Title: Metabolites identified in cooked pork

Cooked pork of unspecified cut was extracted with ethanol and analysed by reversed-phase liquid chromatography with positive-mode tandem mass spectrometry. Compounds were named by matching fragment spectra to reference libraries, so only a small portion of the meat's chemistry is covered.

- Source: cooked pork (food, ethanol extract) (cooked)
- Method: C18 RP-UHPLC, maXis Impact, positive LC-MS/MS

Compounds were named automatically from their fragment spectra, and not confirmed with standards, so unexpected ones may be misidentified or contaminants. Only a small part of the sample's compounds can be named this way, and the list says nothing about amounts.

- Carnosine
- Histidine
- Lumichrome
- N-Acetylhistidine
- Piperanine
- Piperylin
- Tryptophan

Carnosine is a histidine-containing dipeptide typical of muscle tissue, and N-acetylhistidine is another histidine derivative. Piperanine and piperylin are black pepper alkaloids, most likely from seasoning.